# SH3D19 (SH3 domain containing 19), Equus caballus

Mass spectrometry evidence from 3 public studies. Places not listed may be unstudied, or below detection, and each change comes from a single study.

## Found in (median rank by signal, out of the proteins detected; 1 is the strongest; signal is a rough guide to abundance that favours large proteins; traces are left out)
- myofibroblasts; no. 1200 of 3200 (1 study)
- right atrium; no. 2800 of 4800 (1 study)
- superficial digital flexor tendon; no. 2800 of 4600 (1 study)
- common digital extensor tendon; no. 2600 of 3800 (1 study)
- right ventricle; no. 3000 of 4600 (1 study)